## glucuronokinase (LOC_Os11g11060), Oryza sativa

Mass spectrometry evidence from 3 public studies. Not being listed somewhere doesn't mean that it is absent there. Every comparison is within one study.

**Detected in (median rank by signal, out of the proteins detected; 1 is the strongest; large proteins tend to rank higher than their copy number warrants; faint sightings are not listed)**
• leaf (Oryza sativa with Magnaporthe oryzae) | #1300 of 2300 (1 study)
• leaf | #3400 of 6600 (2 studies, 1600 to 5300)
• seedling | #2800 of 4200 (1 study)